apaH (Bis(5'-nucleosyl)-tetraphosphatase, symmetrical), Pseudomonas putida [Q88QT8]

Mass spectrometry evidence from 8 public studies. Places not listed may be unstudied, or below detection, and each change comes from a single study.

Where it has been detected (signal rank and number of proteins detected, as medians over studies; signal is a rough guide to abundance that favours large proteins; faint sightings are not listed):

• cultured cells	rank 1300 of 2000 (8 studies, middle half 1000 to 1400)

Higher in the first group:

• Pseudomonas putida KT2440 CRISPRi strains engineered for isoprenol production; CRISPRi PP_0813+PP_0814+PP_0815 vs control strain: 1.6x (n=3)

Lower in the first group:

• Pseudomonas putida KT2440 CRISPRi strains engineered for isoprenol production; CRISPRi PP_0812+PP_0813 vs control strain: 2.4x (n=3)
• Pseudomonas putida KT2440 CRISPRi strains engineered for isoprenol production; CRISPRi PP_0812+PP_2136 vs control strain: 1.6x (n=3)